Zymomonas mobilis ZMO1815 TonB-dependent siderophore receptor

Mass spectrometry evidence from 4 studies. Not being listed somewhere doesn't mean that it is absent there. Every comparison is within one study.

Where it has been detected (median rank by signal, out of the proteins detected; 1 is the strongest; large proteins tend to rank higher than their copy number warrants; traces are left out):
cultured cells	no. 760 of 1600 (3 studies, 550 to 1000)

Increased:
Zymomonas mobilis ZM4 cells grown in minimal medium with glucose vs Zymomonas mobilis ZM4 cells grown in rich medium with glucose | minimal vs rich medium, anaerobic, growth phase | quantified only in MMG anaerobic growth (n=3)
Zymomonas mobilis ZM4 cells grown in minimal medium with glucose vs Zymomonas mobilis ZM4 cells grown in rich medium with glucose | minimal vs rich medium, anaerobic, stationary phase | quantified only in MMG anaerobic stationary (n=3)
anaerobic minimal-medium cultures of Zymomonas mobilis ZM4 grown on glucose | ammonium-limited shift to N2 fixation (1 h) vs ammonium-replete control at 1 h | 2x (n=2)
anaerobic minimal-medium cultures of Zymomonas mobilis ZM4 grown on glucose | ammonium-limited shift to N2 fixation (2 h) vs ammonium-replete control at 2 h | 3.1x (n=2)
anaerobic minimal-medium cultures of Zymomonas mobilis ZM4 grown on glucose | 6 h vs first sample during ammonium-limited shift to N2 fixation | 1.6x (n=3)

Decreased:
Zymomonas mobilis ZM4 cultures in minimal glucose medium | oxygen exposure for 120 min vs anaerobic time zero | 1.8x (n=3)
Zymomonas mobilis ZM4 cultures grown anaerobically | 25% hydrolysate vs minimal medium | 11x (n=3)
Zymomonas mobilis ZM4 cultures grown anaerobically | 50% hydrolysate vs minimal medium | 32x (n=3)
Zymomonas mobilis ZM4 cultures grown anaerobically | 100% hydrolysate vs minimal medium | 45x (n=3)
Zymomonas mobilis ZM4 cultures grown anaerobically | 0.8 M ethanol vs untreated minimal medium | 3.8x (n=3)